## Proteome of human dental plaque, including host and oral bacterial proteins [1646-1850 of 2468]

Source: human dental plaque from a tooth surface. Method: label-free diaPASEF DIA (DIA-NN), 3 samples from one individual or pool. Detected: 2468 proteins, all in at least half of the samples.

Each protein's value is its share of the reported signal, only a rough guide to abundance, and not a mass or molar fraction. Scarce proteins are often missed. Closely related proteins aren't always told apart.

| Id | Protein | Organism | Share (ppm) | Seen in |
| --- | --- | --- | --- | --- |
| lysS | Lysine--tRNA ligase | Fusobacterium nucleatum | 67 | 3/3 |
| UPI002A0C736E |  |  | 67 | 2/3 |
| ANP32A | Acidic leucine-rich nuclear phosphoprotein 32 family member A | Homo sapiens | 67 | 2/3 |
| purH | Bifunctional purine biosynthesis protein PurH | Streptococcus sanguinis | 67 | 2/3 |
| BPIFB1 | BPI fold-containing family B member 1 | Homo sapiens | 66 | 2/3 |
| fabF | 3-oxoacyl-[acyl-carrier-protein] synthase 2 | Neisseria sicca | 66 | 2/3 |
| UPI0002583529 |  |  | 66 | 3/3 |
| UPI00000C9CA9 |  |  | 66 | 3/3 |
| braC | ABC transporter substrate-binding protein | Streptococcus sanguinis | 66 | 3/3 |
| UPI000BE6F848 |  |  | 66 | 2/3 |
| NPEPPS | Puromycin-sensitive aminopeptidase | Homo sapiens | 66 | 3/3 |
| NCTC10951_02635 | Domain of uncharacterized function (DUF1972) | Actinomyces viscosus | 66 | 3/3 |
| ATP2A3 | Sarcoplasmic/endoplasmic reticulum calcium ATPase 3 | Homo sapiens | 66 | 3/3 |
| SET | Protein SET | Homo sapiens | 65 | 2/3 |
| DBNL | Drebrin-like protein | Homo sapiens | 65 | 2/3 |
| UPI00025B1F79 |  |  | 65 | 3/3 |
| glyA | Serine hydroxymethyltransferase | Prevotella intermedia | 65 | 3/3 |
| UPI0001E0FA9D |  |  | 65 | 2/3 |
| ALDH2 | Aldehyde dehydrogenase, mitochondrial | Homo sapiens | 65 | 3/3 |
| UPI0005B3F850 |  |  | 65 | 2/3 |
| infB | Translation initiation factor IF-2 | Neisseria sicca | 65 | 3/3 |
| UPI00232FA6DB |  |  | 65 | 3/3 |
| tcyA | Amino acid ABC transporter substrate-binding protein | Streptococcus mitis | 65 | 2/3 |
| gnd | 6-phosphogluconate dehydrogenase, decarboxylating | Streptococcus sanguinis | 65 | 2/3 |
| AN27039_2618 |  |  | 65 | 2/3 |
| HNRNPK | Heterogeneous nuclear ribonucleoprotein K | Homo sapiens | 65 | 3/3 |
| rplN | Large ribosomal subunit protein uL14 | Fusobacterium nucleatum | 65 | 3/3 |
| LUM | Lumican | Homo sapiens | 65 | 3/3 |
| NT5C2 | Cytosolic purine 5'-nucleotidase | Homo sapiens | 65 | 3/3 |
| ATOX1 | Copper transport protein ATOX1 | Homo sapiens | 65 | 3/3 |
| KLK11 | Kallikrein-11 | Homo sapiens | 64 | 3/3 |
| ITIH4 | Inter-alpha-trypsin inhibitor heavy chain H4 | Homo sapiens | 64 | 3/3 |
| ARL8B | ADP-ribosylation factor-like protein 8B | Homo sapiens | 64 | 3/3 |
| rpoA | DNA-directed RNA polymerase subunit alpha | Prevotella intermedia | 64 | 2/3 |
| CSRP1 | Cysteine and glycine-rich protein 1 | Homo sapiens | 64 | 2/3 |
| ARPC5 | Actin-related protein 2/3 complex subunit 5 | Homo sapiens | 64 | 2/3 |
| CTSD | Cathepsin D | Homo sapiens | 64 | 3/3 |
| D8869_06135 | Uncharacterized protein | Streptococcus sanguinis | 64 | 3/3 |
| pckG | Phosphoenolpyruvate carboxykinase [GTP] | Actinomyces viscosus | 64 | 3/3 |
| ERP44 | Endoplasmic reticulum resident protein 44 | Homo sapiens | 64 | 3/3 |
| AN27039_2885 |  |  | 64 | 3/3 |
| galU | UTP--glucose-1-phosphate uridylyltransferase | Streptococcus sanguinis | 63 | 3/3 |
| DYNC1H1 | Cytoplasmic dynein 1 heavy chain 1 | Homo sapiens | 63 | 3/3 |
| FTH1 | Ferritin heavy chain | Homo sapiens | 63 | 2/3 |
| ARF3 | ADP-ribosylation factor 3 | Homo sapiens | 63 | 3/3 |
| IGLV1-51 | Immunoglobulin lambda variable 1-51 | Homo sapiens | 63 | 2/3 |
| NCTC10951_01480 | Uncharacterized conserved protein (Some members contain a von Willebrand factor type A (VWA) domain) | Actinomyces viscosus | 63 | 3/3 |
| RAB10 | Ras-related protein Rab-10 | Homo sapiens | 63 | 3/3 |
| CCT3 | T-complex protein 1 subunit gamma | Homo sapiens | 63 | 3/3 |
| PSMB1 | Proteasome subunit beta type-1 | Homo sapiens | 63 | 3/3 |
| EHD1 | EH domain-containing protein 1 | Homo sapiens | 63 | 2/3 |
| HMPREF9200_0754 |  |  | 62 | 2/3 |
| ESD | S-formylglutathione hydrolase | Homo sapiens | 62 | 3/3 |
| UPI00066AE170 |  |  | 62 | 3/3 |
| rpsB | Small ribosomal subunit protein uS2 | Streptococcus sanguinis | 62 | 3/3 |
| UPI00025834A4 |  |  | 62 | 3/3 |
| UPI0008A166C6 |  |  | 62 | 3/3 |
| UPI0001E52CFA |  |  | 62 | 3/3 |
| FN0454 | Aldehyde dehydrogenase | Fusobacterium nucleatum | 62 | 3/3 |
| MAPRE1 | Microtubule-associated protein RP/EB family member 1 | Homo sapiens | 62 | 3/3 |
| SMIM3I_02065 | Multiple sugar ABC transporter, substrate-binding protein | Streptococcus mitis | 62 | 2/3 |
| UPI0029152F61 |  |  | 62 | 3/3 |
| UPI00255631E9 |  |  | 62 | 2/3 |
| C8A | Complement component C8 alpha chain | Homo sapiens | 62 | 3/3 |
| POF1B | Protein POF1B | Homo sapiens | 61 | 3/3 |
| hpt | Hypoxanthine phosphoribosyltransferase | Actinomyces viscosus | 61 | 2/3 |
| ppk2 | ADP/GDP-polyphosphate phosphotransferase | Neisseria sicca | 61 | 2/3 |
| AN27039_0236 |  |  | 61 | 2/3 |
| CYK00_08380 | NAD(P)H-dependent oxidoreductase | Neisseria sicca | 61 | 3/3 |
| PRKDC | DNA-dependent protein kinase catalytic subunit | Homo sapiens | 61 | 3/3 |
| UPI000F7A394C |  |  | 61 | 3/3 |
| CYK00_07960 | Copper chaperone PCu(A)C | Neisseria sicca | 61 | 2/3 |
| nusG | Transcription termination/antitermination protein NusG | Actinomyces viscosus | 61 | 2/3 |
| ftcD | glutamate formimidoyltransferase | Tannerella forsythia | 61 | 2/3 |
| PDIA4 | Protein disulfide-isomerase A4 | Homo sapiens | 61 | 2/3 |
| fabF | 3-oxoacyl-[acyl-carrier-protein] synthase 2 | Streptococcus mitis | 61 | 3/3 |
| BCAP31 | B-cell receptor-associated protein 31 | Homo sapiens | 60 | 3/3 |
| rpoB | DNA-directed RNA polymerase subunit beta | Tannerella forsythia | 60 | 2/3 |
| TWF2 | Twinfilin-2 | Homo sapiens | 60 | 2/3 |
| AN27039_2004 |  |  | 60 | 3/3 |
| narY | Respiratory nitrate reductase 2 beta chain | Actinomyces viscosus | 60 | 3/3 |
| UPI000F7B2308 |  |  | 60 | 3/3 |
| EII39_09440 | ESAT-6-like protein | Streptococcus sanguinis | 60 | 2/3 |
| SPTBN2 | Spectrin beta chain, non-erythrocytic 2 | Homo sapiens | 60 | 3/3 |
| NPM1 | Nucleophosmin | Homo sapiens | 60 | 3/3 |
| FN0209 | Hypothetical cytosolic protein | Fusobacterium nucleatum | 60 | 3/3 |
| CYK00_09395 | CsbD family protein | Neisseria sicca | 60 | 2/3 |
| NSF | Vesicle-fusing ATPase | Homo sapiens | 59 | 3/3 |
| HMPREF9200_1401 |  |  | 59 | 2/3 |
| COPB1 | Coatomer subunit beta | Homo sapiens | 59 | 3/3 |
| NCF2 | Neutrophil cytosol factor 2 | Homo sapiens | 59 | 2/3 |
| UPI00020184FD |  |  | 59 | 3/3 |
| HNRNPC | Heterogeneous nuclear ribonucleoproteins C1/C2 | Homo sapiens | 59 | 3/3 |
| SNAP23 | Synaptosomal-associated protein 23 | Homo sapiens | 59 | 2/3 |
| EII40_11220 | DNA-binding response regulator | Tannerella forsythia | 59 | 2/3 |
| SYK | Tyrosine-protein kinase SYK | Homo sapiens | 59 | 2/3 |
| UPI000F68E786 |  |  | 59 | 3/3 |
| NPC2 | NPC intracellular cholesterol transporter 2 | Homo sapiens | 59 | 3/3 |
| UPI0004592716 |  |  | 58 | 3/3 |
| UPI00066E457E |  |  | 58 | 3/3 |
| ATP6V1A | V-type proton ATPase catalytic subunit A | Homo sapiens | 58 | 3/3 |
| NCTC10951_02251 | Predicted membrane protein | Actinomyces viscosus | 58 | 2/3 |
| AN27039_2506 |  |  | 58 | 3/3 |
| AN27039_0943 |  |  | 58 | 3/3 |
| UPI002001334D |  |  | 58 | 2/3 |
| PSMB5 | Proteasome subunit beta type-5 | Homo sapiens | 58 | 3/3 |
| UPI000F6663FF |  |  | 58 | 2/3 |
| UPI0001F16158 |  |  | 58 | 3/3 |
| SMIM3I_00945 | ATP synthase B chain | Streptococcus mitis | 58 | 2/3 |
| rpsP | Small ribosomal subunit protein bS16 | Actinomyces viscosus | 58 | 2/3 |
| DNAJB1 | DnaJ homolog subfamily B member 1 | Homo sapiens | 58 | 2/3 |
| ACO2 | Aconitate hydratase, mitochondrial | Homo sapiens | 58 | 2/3 |
| PGM2 | Phosphopentomutase | Homo sapiens | 58 | 3/3 |
| ANXA4 | Annexin A4 | Homo sapiens | 57 | 3/3 |
| glyQS | Glycine--tRNA ligase | Tannerella forsythia | 57 | 2/3 |
| TIAL1 | Nucleolysin TIAR | Homo sapiens | 57 | 2/3 |
| AN27039_2888 |  |  | 57 | 3/3 |
| ENDOU | Uridylate-specific endoribonuclease | Homo sapiens | 57 | 3/3 |
| FN1536 | (S)-2-hydroxy-acid oxidase chain D | Fusobacterium nucleatum | 57 | 2/3 |
| UPI0025564829 |  |  | 57 | 3/3 |
| UPI0028049238 |  |  | 57 | 3/3 |
| HADHB | Trifunctional enzyme subunit beta, mitochondrial | Homo sapiens | 57 | 3/3 |
| PTMA | Prothymosin alpha | Homo sapiens | 57 | 2/3 |
| leuS | Leucine--tRNA ligase | Streptococcus sanguinis | 57 | 3/3 |
| AN27039_0560 |  |  | 57 | 2/3 |
| CAPN1 | Calpain-1 catalytic subunit | Homo sapiens | 57 | 3/3 |
| CEACAM1 | Cell adhesion molecule CEACAM1 | Homo sapiens | 57 | 3/3 |
| VPS4B | Vacuolar protein sorting-associated protein 4B | Homo sapiens | 57 | 3/3 |
| murC | UDP-N-acetylmuramate--L-alanine ligase | Streptococcus mitis | 57 | 3/3 |
| map |  |  | 57 | 2/3 |
| CAST | Calpastatin | Homo sapiens | 57 | 3/3 |
| UPI00025B24D6 |  |  | 57 | 3/3 |
| UPI0001BEE1C0 |  |  | 57 | 2/3 |
| UPI000A0F6094 |  |  | 56 | 3/3 |
| ILF3 | Interleukin enhancer-binding factor 3 | Homo sapiens | 56 | 3/3 |
| rho | Transcription termination factor Rho | Tannerella forsythia | 56 | 2/3 |
| rpoB |  |  | 56 | 2/3 |
| RPS24 | Small ribosomal subunit protein eS24 | Homo sapiens | 56 | 3/3 |
| CYK00_10520 | Lipid/polyisoprenoid-binding YceI-like domain-containing protein | Neisseria sicca | 56 | 2/3 |
| spoVG | Putative septation protein SpoVG | Fusobacterium nucleatum | 56 | 2/3 |
| CST3 | Cystatin-C | Homo sapiens | 56 | 3/3 |
| gltX | Glutamate--tRNA ligase | Neisseria sicca | 56 | 2/3 |
| UPI0002146271 |  |  | 56 | 2/3 |
| SMIM3I_01087 | Bacterocin transport accessory protein | Streptococcus mitis | 56 | 2/3 |
| UPI00290F7A09 |  |  | 56 | 3/3 |
| CLTC | Clathrin heavy chain 1 | Homo sapiens | 55 | 3/3 |
| NUCB1 | Nucleobindin-1 | Homo sapiens | 55 | 3/3 |
| PSMC3 | 26S proteasome regulatory subunit 6A | Homo sapiens | 55 | 3/3 |
| CYK00_05975 | Flotillin family protein | Neisseria sicca | 55 | 2/3 |
| UPI000F78AEAC |  |  | 55 | 3/3 |
| ARHGAP1 | Rho GTPase-activating protein 1 | Homo sapiens | 55 | 2/3 |
| UPI0001F0EB69 |  |  | 55 | 2/3 |
| HTRA1 | Serine protease HTRA1 | Homo sapiens | 55 | 3/3 |
| TMPRSS11D | Transmembrane protease serine 11D | Homo sapiens | 55 | 3/3 |
| rpsM | Small ribosomal subunit protein uS13 | Fusobacterium nucleatum | 55 | 2/3 |
| AKR1B10 | Aldo-keto reductase family 1 member B10 | Homo sapiens | 55 | 3/3 |
| UPI00190BF47C |  |  | 55 | 2/3 |
| EII40_04030 | Phospho-sugar mutase | Tannerella forsythia | 55 | 2/3 |
| GOT1 | Aspartate aminotransferase, cytoplasmic | Homo sapiens | 54 | 3/3 |
| sucD | Succinate--CoA ligase [ADP-forming] subunit alpha | Neisseria sicca | 54 | 2/3 |
| UNC13D | Protein unc-13 homolog D | Homo sapiens | 54 | 3/3 |
| NDRG1 | Protein NDRG1 | Homo sapiens | 54 | 2/3 |
| rluB | Pseudouridine synthase | Streptococcus mitis | 54 | 3/3 |
| LMAN1 | Protein ERGIC-53 | Homo sapiens | 54 | 3/3 |
| PNP | Purine nucleoside phosphorylase | Homo sapiens | 54 | 3/3 |
| EIF3H | Eukaryotic translation initiation factor 3 subunit H | Homo sapiens | 54 | 2/3 |
| RPL7A | Large ribosomal subunit protein eL8 | Homo sapiens | 53 | 3/3 |
| CCT2 | T-complex protein 1 subunit beta | Homo sapiens | 53 | 3/3 |
| NAP1L1 | Nucleosome assembly protein 1-like 1 | Homo sapiens | 53 | 3/3 |
| CYCS | Cytochrome c | Homo sapiens | 53 | 2/3 |
| NCTC10951_00277 | GTPase Era | Actinomyces viscosus | 53 | 3/3 |
| UPI0001CC583B |  |  | 53 | 3/3 |
| UPI002001C93F |  |  | 53 | 3/3 |
| trpB | Tryptophan synthase beta chain | Streptococcus sanguinis | 53 | 3/3 |
| PSMD7 | 26S proteasome non-ATPase regulatory subunit 7 | Homo sapiens | 53 | 3/3 |
| gyrA_2 | DNA gyrase subunit A | Actinomyces viscosus | 53 | 3/3 |
| CYK00_05695 | Nucleotide sugar dehydrogenase | Neisseria sicca | 53 | 2/3 |
| NCTC10951_00952 | Peptidase, ArgE/DapE family | Actinomyces viscosus | 53 | 3/3 |
| RPS15A | Small ribosomal subunit protein uS8 | Homo sapiens | 53 | 3/3 |
| nirK | Copper-containing nitrite reductase | Neisseria sicca | 53 | 3/3 |
| CORO1C | Coronin-1C | Homo sapiens | 53 | 3/3 |
| RPS2 | Small ribosomal subunit protein uS5 | Homo sapiens | 53 | 3/3 |
| def | Peptide deformylase | Neisseria sicca | 53 | 3/3 |
| AN27039_1341 |  |  | 53 | 2/3 |
| rplW | Large ribosomal subunit protein uL23 | Prevotella intermedia | 52 | 3/3 |
| EII39_08495 | YSIRK-type signal peptide-containing protein | Streptococcus sanguinis | 52 | 2/3 |
| lon | Lon protease | Neisseria sicca | 52 | 2/3 |
| UPI000280DEB5 |  |  | 52 | 3/3 |
| UPI0002145DBB |  |  | 52 | 2/3 |
| groL | Chaperonin GroEL | Streptococcus sanguinis | 52 | 2/3 |
| ugpC | Trehalose import ATP-binding protein SugC | Streptococcus sanguinis | 52 | 2/3 |
| HSPA9 | Stress-70 protein, mitochondrial | Homo sapiens | 52 | 3/3 |
| gatB | Aspartyl/glutamyl-tRNA(Asn/Gln) amidotransferase subunit B | Streptococcus mitis | 52 | 3/3 |
| CYK00_11790 | Bifunctional protein PutA | Neisseria sicca | 52 | 3/3 |
| UPI000280D318 |  |  | 52 | 3/3 |
| raiA | Ribosome hibernation promoting factor | Streptococcus sanguinis | 52 | 2/3 |
| AN27039_2155 |  |  | 52 | 2/3 |
| PTMS | Parathymosin | Homo sapiens | 52 | 2/3 |
| KPNB1 | Importin subunit beta-1 | Homo sapiens | 52 | 3/3 |
| ftsA | Cell division protein FtsA | Neisseria sicca | 52 | 2/3 |
| QSOX1 | Sulfhydryl oxidase 1 | Homo sapiens | 52 | 3/3 |
| UPI002555CD45 |  |  | 52 | 2/3 |
| AN27039_2006 |  |  | 52 | 2/3 |
| UPI000A0F5C8E |  |  | 52 | 3/3 |
| CHP1 | Calcineurin B homologous protein 1 | Homo sapiens | 52 | 2/3 |